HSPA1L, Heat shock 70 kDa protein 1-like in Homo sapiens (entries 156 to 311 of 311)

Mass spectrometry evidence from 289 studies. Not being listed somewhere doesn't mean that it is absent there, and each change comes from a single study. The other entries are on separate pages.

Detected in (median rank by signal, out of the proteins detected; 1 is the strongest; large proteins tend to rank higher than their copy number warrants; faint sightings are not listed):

* hippocampus — no. 2800 of 5300 (1 study)
* A2780 cells — no. 3300 of 7300 (3 studies, 550 to 4800)
* BJ-5ta cells — no. 3100 of 6400 (1 study)
* SNU-423 cells — no. 3100 of 6600 (1 study)
* SeAx cells — no. 2300 of 3500 (1 study)
* HFFF-TERT fibroblasts (Homo sapiens with Human betaherpesvirus 5) — no. 3400 of 7800 (1 study)
* aortic smooth muscle cells — no. 2900 of 5300 (1 study)
* bone marrow stromal stem cells — no. 2500 of 3700 (1 study)
* 293T cells (Homo sapiens with Severe acute respiratory syndrome coronavirus 2) — no. 3700 of 7600 (1 study)
* 293T cells — no. 3800 of 7600 (1 study)
* cultured breast cell line — no. 3600 of 6900 (1 study)
* Hs 578T cells — no. 3300 of 5500 (1 study)
* Hep3B2.1-7 cells — no. 3600 of 6600 (1 study)
* OV231 cells — no. 3800 of 7200 (1 study)
* perirhinal cortex — no. 3300 of 4900 (1 study)
* fibroblasts (Homo sapiens with Murine respirovirus) — no. 4100 of 7300 (1 study)
* Huh7 cells (Homo sapiens with MERS coronavirus) — no. 4000 of 6900 (1 study)
* OVCAR-3 cells — no. 4200 of 7300 (1 study)
* fibroblasts — no. 4100 of 7000 (2 studies, 4100 to 4200)
* U1 cells (Homo sapiens with Human immunodeficiency virus 1) — no. 4000 of 6400 (1 study)
* astrocytes (Homo sapiens with Human immunodeficiency virus 1 with Severe acute respiratory syndrome coronavirus 2) — no. 3800 of 5600 (1 study)
* placenta barrier model — no. 4300 of 7000 (1 study)
* Huh7 cells (Homo sapiens with Severe acute respiratory syndrome coronavirus 2) — no. 4500 of 7600 (1 study)
* astrocytes (Homo sapiens with Severe acute respiratory syndrome coronavirus 2) — no. 3800 of 5600 (1 study)
* trophectoderm-like cells — no. 4800 of 8600 (1 study)
* iPSC-derived cardiomyocytes — no. 5500 of 11000 (1 study)
* astrocytes — no. 3900 of 5600 (1 study)
* OV81.2 cells — no. 4500 of 7200 (1 study)
* prostate cancer cells — no. 5200 of 9600 (1 study)
* synovial fibroblasts — no. 4200 of 6000 (1 study)
* Caco-2 cells (Homo sapiens with Severe acute respiratory syndrome coronavirus 2) — no. 4600 of 7400 (1 study)
* colon organoids — no. 4500 of 6800 (1 study)
* Calu-3 cells (Homo sapiens with Severe acute respiratory syndrome coronavirus 2) — no. 4800 of 7400 (1 study)
* transplanted colon organoids — no. 4600 of 6700 (1 study)
* EBC-1 cells — no. 4800 of 7100 (1 study)
* iPSC-derived neuronal cells — no. 5100 of 7600 (1 study)
* Calu-3 cells — no. 5000 of 7400 (1 study)
* SK-MEL-28 cells — no. 6200 of 11000 (1 study)
* HT-1080 cells — no. 5600 of 8900 (1 study)
* LS180 cells — no. 6800 of 11000 (1 study)
* MDA-MB-468 cells — no. 6900 of 11000 (1 study)
* lymphoma cell lines — no. 6400 of 9100 (1 study)
* 1321N1 cells — no. 7000 of 11000 (1 study)

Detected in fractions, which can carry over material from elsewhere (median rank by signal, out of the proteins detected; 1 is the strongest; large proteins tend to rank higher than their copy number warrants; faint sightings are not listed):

* HEK293T cells, microsomes — no. 18 of 6400 (1 study)
* HEK293T cells, REEP5-positive ER membrane vesicles — no. 14 of 3700 (1 study)
* HEK293T cells, SEC61b-positive ER membrane vesicles — no. 20 of 1700 (1 study)
* HCT116 cells, extracellular vesicles — no. 44 of 630 (1 study)
* H69AR cells, membranes — no. 51 of 830 (1 study)
* MRC-5 cells, membranes — no. 56 of 870 (1 study)
* foreskin fibroblasts, cytoplasm — no. 210 of 5900 (1 study)
* U2OS cells, chromatin — no. 180 of 3100 (1 study)
* DOK cells, migrasomes — no. 200 of 2300 (1 study)
* Jurkat cells, extracellular vesicles — no. 180 of 1600 (1 study)
* foreskin fibroblasts, nucleus — no. 310 of 4500 (1 study)
* BLaER1 cells, chromatin — no. 420 of 4800 (1 study)
* middle frontal gyrus, membranes — no. 250 of 1700 (1 study)
* brain white matter, myelin — no. 500 of 4600 (1 study)
* subventricular zone, extracellular matrix — no. 200 of 700 (1 study)
* A431 cells, culture medium — no. 270 of 1100 (1 study)
* HEK293T cells, mitochondria — no. 520 of 2700 (1 study)
* T128 cells, cell surface — no. 560 of 2800 (1 study)
* angular gyrus, sarkosyl-insoluble fraction — no. 700 of 4000 (1 study)
* T47D cells, mitochondria — no. 530 of 2100 (1 study)
* MDA-MB-231 cells, extracellular vesicles — no. 560 of 2000 (1 study)

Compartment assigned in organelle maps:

* cytosol — U2OS cells, NCI-H2009 cells, SGBS preadipocytes

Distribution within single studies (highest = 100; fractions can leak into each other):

* autonomic ganglia cancer cell lines 100, upper aerodigestive tract cancer cell lines 24, prostate cancer cell lines 22, ovary cancer cell lines 21, down to pleura cancer cell lines 8
* HEK293T cells 100, CAL-33 cells 26, SK-N-AS cells 13, Jurkat cells 3
* vertebra 100, skull 70, pelvis 37
* OVSAHO cells 100, CaOV3 cells 42, NIH:OVCAR-3 cells 35, SK-OV-3 cells 28, down to IGROV1 cells 7
* fractions of HEK293T cells: REEP5-positive ER membrane vesicles 100, microsomes 41, whole 37

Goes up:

* conversion into adipocyte-like cells vs non-converted fibroblasts, in normal human dermal fibroblasts cultured in vitro: 5.3-fold (n=6)
* 60 days of differentiation vs undifferentiated stem cells, in human neocortex-derived neuroepithelial stem cell cultures: 2.7-fold (n=3)
* 90 days of differentiation vs undifferentiated stem cells, in human neocortex-derived neuroepithelial stem cell cultures: 4-fold (n=3)
* neoplastic parenchyma vs histologically healthy acinar parenchyma, in microdissected parenchymal regions of pancreas from pancreatic ductal adenocarcinoma patients: 3.2-fold (n=9)
* auxin-induced UPF1 depletion (24 h) vs DMSO, in human HCT116 cells with auxin-inducible degron-tagged UPF1: 2-fold (n=4)
* L444P GCase overexpression vs empty vector, in human Flp-In T-REx HEK293 cells inducibly expressing V5-FLAG-tagged GCase or empty vector: 1.4-fold (n=2)
* chronic heat stress 39 °C for 1 day vs 37 °C, wild type, in human HEK293T cells: 2.3-fold (n=3)
* chronic heat stress 39 °C for 4 days vs 37 °C, wild type, in human HEK293T cells: 2.1-fold (n=3)
* chronic heat stress 39 °C for 4 days vs 37 °C, Hsp90α knockout, in human HEK293T cells: 1.5-fold (n=3)
* MG132 vs DMSO in complete medium, in human HEK293T cells: 5.8-fold (n=4)
* MG132 vs DMSO in cysteine-free medium, in human HEK293T cells: 3.2-fold (n=4)
* elesclomol with CuCl2 vs vehicle (DMSO), in human HT-1080 fibrosarcoma cells: 2.4-fold (n=3)
* replicative senescent vs proliferative, both ATP-supplemented, in NP-40-insoluble fraction of human IMR90 lung fibroblasts: 1.8-fold (n=4)
* DMAG-17 (3 days) vs untreated, in proliferative early-passage human IMR90 lung fibroblasts: 2.3-fold (n=3)
* 8 uM Bortezomib (4 h) vs untreated, proliferative cells, in human IMR90 lung fibroblasts: 1.7-fold (n=4)
* 8 uM Bortezomib (4 h) vs untreated, senescent cells, in human IMR90 lung fibroblasts: 2.3-fold (n=4)
* day 1 vs day 0 of neuronal differentiation, in H9 human embryonic stem cells differentiating into induced neurons by NGN2 induction: 1.8-fold (n=2)
* day 2 vs day 0 of neuronal differentiation, in H9 human embryonic stem cells differentiating into induced neurons by NGN2 induction: 2-fold (n=2)
* day 4 vs day 0 of neuronal differentiation, in H9 human embryonic stem cells differentiating into induced neurons by NGN2 induction: 1.3-fold (n=2)
* day 8 vs day 0 of neuronal differentiation, in H9 human embryonic stem cells differentiating into induced neurons by NGN2 induction: 1.4-fold (n=2); this study has 2 more such comparisons
* day 14 of neuronal induction vs undifferentiated iPSCs, in human iPSC-derived cells carrying doxycycline-inducible NGN2, cultured feeder-free: quantified only in Day 14 neurons (n=3)
* day 7 of neuronal differentiation vs undifferentiated iPSCs, in human KOLF2.1J iPSCs differentiated into neurons in culture: 2.2-fold (n=5)
* day 10 of neuronal differentiation vs undifferentiated iPSCs, in human KOLF2.1J iPSCs differentiated into neurons in culture: 2.4-fold (n=5)
* day 14 of neuronal differentiation vs undifferentiated iPSCs, in human KOLF2.1J iPSCs differentiated into neurons in culture: 2.7-fold (n=5)
* day 21 of neuronal differentiation vs undifferentiated iPSCs, in human KOLF2.1J iPSCs differentiated into neurons in culture: 3.5-fold (n=5)
* day 28 of neuronal differentiation vs undifferentiated iPSCs, in human KOLF2.1J iPSCs differentiated into neurons in culture: 3-fold (n=5)
* long-term estrogen deprivation vs parental regular medium, in human MCF7 breast cancer cells: 1.8-fold (n=3)
* cisplatin-resistant vs cisplatin-sensitive, in human MDA-MB-231 triple-negative breast cancer cells: 1.6-fold (n=3)
* formalin-fixed paraffin-embedded vs fresh frozen preservation, in WHO grade I meningioma tumour tissue from patients: 2.3-fold (n=8)
* IFN-γ (48 h) vs no IFN-γ, both with negative control siRNA, in human NCI-H1944 lung adenocarcinoma cells: 1.4-fold (n=3)
* acidic pH 6.4 vs pH 7.4, both in hypoxia, in human SW1222 colorectal cancer cells: 1.6-fold (n=3)
* MVA infection (12 h) vs mock-infected (12 h), in PMA-differentiated human THP-1 macrophages: 1.6-fold (n=2)
* MVA infection with cytosine arabinoside (12 h) vs mock-infected (12 h), in PMA-differentiated human THP-1 macrophages: 1.5-fold (n=2)

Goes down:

* PRDX6 knockdown vs control siRNA, both with 4 Gy ionizing radiation, in human A549 lung carcinoma cells: 2.1-fold (n=3)
* gefitinib-resistant HCC827/GR vs parental HCC827, in human HCC827 lung adenocarcinoma cells: 1.5-fold (n=3)
* doxycycline-induced SPG7 E409Q vs uninduced (DMSO), in human HEK cells with inducible His-tagged SPG7: 1.6-fold (n=5)
* cysteine-free medium vs complete medium (24 h), in human HEK293T cells: 1.9-fold (n=4)
* FAM134A/C double knockout vs wild type, in day-12 induced neurons derived from human H9 embryonic stem cells: 2.6-fold (n=3)
* FAM134A/B/C triple knockout vs wild type, in day-12 induced neurons derived from human H9 embryonic stem cells: 2.9-fold (n=3)
* FAM134A/B/C and TEX264 quadruple knockout vs wild type, in day-12 induced neurons derived from human H9 embryonic stem cells: 2.6-fold (n=3)
* FAM134A/B/C, TEX264 and CCPG1 quintuple knockout vs wild type, in day-12 induced neurons derived from human H9 embryonic stem cells: 2.7-fold (n=3)
* iPSC 201B7 vs parental dermal fibroblasts, in human induced pluripotent stem cells 201B7 vs human dermal fibroblasts HDF1388 in culture: 1.6-fold (n=3)
* day 17 of differentiation vs day 0, in human induced pluripotent stem cells differentiated into keratinocytes in culture: 2.2-fold (n=5)
* palbociclib (7 days) vs DMSO, serum-free medium for the last 24 h, in human MDA-MB-231 breast cancer cells: 1.4-fold (n=3)
* BCL2 inhibitor (72 h) vs DMSO, in human high-grade serous ovarian cancer cells: 2.3-fold (n=3)
* RMC-7977 (168 h) vs DMSO, in human PANC-1 pancreatic cancer cells: 1.8-fold (n=3)
* day 3 vs day 0 of neuronal induction, 2D culture, in human ReNcell neural stem cells differentiated into neurons: 1.8-fold (n=2)
* 12 h after enzymatic dissociation vs undissociated monolayer, in human induced pluripotent stem cell-derived retinal pigment epithelium monolayers: 1.3-fold (n=3)
* 48 h after enzymatic dissociation vs undissociated monolayer, in human induced pluripotent stem cell-derived retinal pigment epithelium monolayers: 1.5-fold (n=3)
* differentiation for 10 days vs undifferentiated, wild type, in human SH-SY5Y neuroblastoma cells: 1.5-fold (n=3)
* Sertoli cell only syndrome vs obstructive azoospermia with normal spermatogenesis, in formalin-fixed paraffin-embedded testis biopsies from men with azoospermia: 1.8-fold (n=9)

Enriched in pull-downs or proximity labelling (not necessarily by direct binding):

* FLAG-AK2 pull-down vs empty vector pull-down, both SDA crosslinked in cells, in anti-FLAG pull-downs from human 293 cells transfected with FLAG-AK2 vs anti-FLAG pull-downs from human 293 cells transfected with empty vector: 3.2-fold (n=3)
* HA-SARS-CoV NSP6 pull-down vs control pull-down, in anti-HA pull-downs from human A549 cells expressing HA-tagged viral proteins: quantified only in SARS NSP6 (n=4)
* 3xFLAG-AMBRA1 pull-down vs 3xFLAG alone, both with pevonedistat, in anti-FLAG pull-downs from human BT-12 atypical teratoid rhabdoid tumor cells: 2.9-fold (n=5)
* 3xFLAG-AMBRA1 pull-down vs 3xFLAG alone, in anti-FLAG pull-downs from human BT-16 atypical teratoid rhabdoid tumor cells: 2.5-fold (n=5)
* 3xFLAG-AMBRA1 pull-down vs 3xFLAG alone, both with pevonedistat, in anti-FLAG pull-downs from human BT-16 atypical teratoid rhabdoid tumor cells: 2.4-fold (n=5)
* 3xFLAG-AMBRA1 pull-down vs 3xFLAG alone, both with pevonedistat, in anti-FLAG pull-downs from human CHLA-06 atypical teratoid rhabdoid tumor cells: 2.5-fold (n=5)
* 3xFLAG-AMBRA1 pull-down vs 3xFLAG alone, both with pevonedistat, in anti-FLAG pull-downs from human CHLA-266 atypical teratoid rhabdoid tumor cells: 3.3-fold (n=5)
* ADAR1 p110 EAA mutant bait vs GFP control bait, no interferon, in tagged-bait pull-downs from human Flp-In T-REx 293 cells: 3.2-fold (n=3)
* ADAR1 p150 EAA mutant bait vs GFP control bait, no interferon, in tagged-bait pull-downs from human Flp-In T-REx 293 cells: 8.4-fold (n=3)
* ADAR1 p150 EAA mutant bait vs GFP control bait, interferon treated, in tagged-bait pull-downs from human Flp-In T-REx 293 cells: 6.7-fold (n=3)
* FLAG-POLR3B wild type pull-down vs empty FLAG vector, both with riluzole, in anti-FLAG pull-downs from human HEK293 cells transfected with FLAG-tagged constructs: quantified only in WT riluzole (n=3)
* FLAG-POLR3B R103H pull-down vs empty FLAG vector, both with riluzole, in anti-FLAG pull-downs from human HEK293 cells transfected with FLAG-tagged constructs: quantified only in R103H riluzole (n=3)
* SLC12A6 pull-down vs GFP-SH control pull-down, in Strep-Tactin pull-downs from human HEK293 cells with doxycycline-induced tagged protein expression: 6.7-fold (n=2)
* FLAG-TOM20 pull-down vs control pull-down, in anti-FLAG pull-downs of mitochondria from human HEK293 Flp-In T-REx cells: 2.4-fold (n=4)
* GFP-NRBP1 pull-down vs wild-type cells (no GFP), untreated, in anti-GFP pull-downs from human HEK293 cells: quantified only in GFP-NRBP1 untreated (n=5, technical repeats)
* GFP-NRBP1 pull-down vs wild-type cells (no GFP), both treated with 0.5 M sorbitol for 30 min, in anti-GFP pull-downs from human HEK293 cells: quantified only in GFP-NRBP1 sorbitol (n=5, technical repeats)
* ubiquitin pull-down vs empty beads, in Strep-Tactin pull-downs from human HEK293T cell lysate: 9.4-fold (n=3)
* AKAP2 pull-down vs empty vector pull-down, in Strep-Tactin pull-downs from human HEK293T cells: 4-fold (n=3)
* TOMM22-FLAG pull-down vs empty vector pull-down, in anti-FLAG pull-downs from mitochondria of human HEK293T cells: quantified only in TOMM22-FLAG (n=4)
* TOMM22-FLAG pull-down vs empty vector pull-down, both after tBu-PhoX crosslinking, in anti-FLAG pull-downs from mitochondria of human HEK293T cells: 8.1-fold (n=5)
* 3xFLAG-SidL-H571A pull-down vs 3xFLAG-GFP pull-down, in anti-FLAG pull-downs from human HEK293T cells transfected with 3xFLAG-tagged constructs: 3.8-fold (n=3)
* NS1 T585E-GFP pull-down vs GFP alone, in anti-GFP pull-downs from human Hep3B hepatocellular carcinoma cells: 3.4-fold (n=4)
* galectin-9 IP vs isotype IgG IP, in anti-galectin-9 immunoprecipitates from human monocyte-derived dendritic cells vs anti-IgG isotype control immunoprecipitates from human monocyte-derived dendritic cells: quantified only in Gal9 IP (n=3)
* PP-2 probe (5 µM) vs null probe (20 µM), in biotin-azide Neutravidin pull-downs of photo-crosslinked probe-labelled proteins from human SJSA-1 cells: quantified only in PP-2 probe (n=4)
* Myc-PKC alpha D463H pull-down vs empty vector pull-down, in anti-Myc pull-downs from human U87MG glioblastoma cells transfected with Myc-tagged PKC alpha constructs: quantified only in PKCa D463H (n=3)

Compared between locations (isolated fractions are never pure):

* blood outgrowth endothelial cells vs umbilical vein endothelial cells, both untreated, in Homo sapiens: 1.5-fold higher (n=3)
* density fraction 7 (mitochondria-enriched EVs) vs fraction 4 (endo-lysosomal-enriched EVs), in extracellular vesicles isolated by density gradient from postmortem brain tissue of individuals with Alzheimer's disease: 1.8-fold lower (n=8)
* density fraction 8 vs fraction 1, in extracellular vesicles isolated by density gradient from postmortem brain tissue of individuals with Alzheimer's disease: 2-fold lower (n=5)
* immune-enriched vs tumor-enriched cellular neighborhood, in archival FFPE triple-negative breast cancer tissue, laser-microdissected cellular neighborhoods: 1.6-fold lower (n=4)
* epithelium overlying fibroblastic foci vs IPF alveoli, in laser-capture microdissected formalin-fixed lung tissue from humans: 2.6-fold higher (n=11)
* KURAMOCHI vs OVSAHO cells, in Homo sapiens: 5.1-fold lower (n=6)
* KURAMOCHI vs NIHOVCAR3 cells, in Homo sapiens: 1.8-fold lower (n=6)
* KURAMOCHI vs CAOV3 cells, in Homo sapiens: 2.2-fold lower (n=6)
* MCF-7 vs HEK293 cells, in Homo sapiens: 2.3-fold lower (n=3)
* skull vs pelvis, in Homo sapiens: 1.9-fold higher (n=15)